## RPL3, Large ribosomal subunit protein uL3, Oryctolagus cuniculus [G1TL06]

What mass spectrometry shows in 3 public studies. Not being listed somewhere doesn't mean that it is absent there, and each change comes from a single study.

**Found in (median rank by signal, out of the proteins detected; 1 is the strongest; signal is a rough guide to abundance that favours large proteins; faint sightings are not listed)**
liver; #260 of 1100 (1 study)
liver (Oryctolagus cuniculus with Rabbit haemorrhagic disease virus); #300 of 1200 (1 study)
heart left ventricle; #820 of 4300 (1 study)

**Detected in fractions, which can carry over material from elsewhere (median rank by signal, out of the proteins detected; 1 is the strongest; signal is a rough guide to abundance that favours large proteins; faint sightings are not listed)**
brain, extracellular vesicles; #310 of 1600 (1 study)